**rpsQ, Small ribosomal subunit protein uS17 in Bacillus subtilis**

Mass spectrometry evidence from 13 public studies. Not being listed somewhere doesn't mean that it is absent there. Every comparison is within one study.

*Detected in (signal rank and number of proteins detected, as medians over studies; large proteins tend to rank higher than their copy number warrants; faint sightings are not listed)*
cultured cells [#130 of 1600 (7 studies, 58 to 430)]
pellicle biofilm [#390 of 2500 (1 study)]
spores [#600 of 1500 (2 studies, 430 to 760)]
spores and germinating cells [#720 of 1500 (1 study)]

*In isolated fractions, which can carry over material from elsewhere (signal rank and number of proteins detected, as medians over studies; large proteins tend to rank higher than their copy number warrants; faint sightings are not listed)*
cultured cells, soluble fraction [#72 of 1700 (1 study)]
cultured cells, cytosol [#150 of 930 (2 studies, 80 to 220)]

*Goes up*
ymcA deletion vs wild type, before heat shock, in Bacillus subtilis cultures grown in LB medium at 37 °C: 3.2-fold (n=3)

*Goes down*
3% ethanol (60 min) vs untreated, in Bacillus subtilis PY79 wild-type cells: 1.7-fold (n=3)
3% ethanol (60 min) vs untreated, in stressosome deletion strain, in Bacillus subtilis PY79 cells with clean deletion of rsbRA-rsbS and all other stressosome components: 1.7-fold (n=3)
60 min at 54 °C vs before heat shock, ymcA deletion, in Bacillus subtilis cultures grown in LB medium at 37 °C: 1.8-fold (n=3)
transition phase vs late exponential phase, wild type, in Bacillus subtilis 168 cells grown in LB: 2.3-fold (n=4)
transition phase vs late exponential phase, ymcA deletion, in Bacillus subtilis 168 cells grown in LB: 1.8-fold (n=4)